## Mycolicibacterium smegmatis MSMEG_2079 (Alcohol dehydrogenase)

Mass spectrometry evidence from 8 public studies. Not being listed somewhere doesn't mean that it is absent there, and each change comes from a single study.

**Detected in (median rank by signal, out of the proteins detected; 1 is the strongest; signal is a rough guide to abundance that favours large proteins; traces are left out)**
cultured cells  no. 23 of 2800 (7 studies, 3 to 760)

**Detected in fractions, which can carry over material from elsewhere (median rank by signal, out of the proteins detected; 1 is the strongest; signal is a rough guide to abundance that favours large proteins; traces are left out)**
cultured cells, ribosomes  no. 110 of 3100 (1 study)
cultured cells, soluble fraction  no. 200 of 1600 (1 study)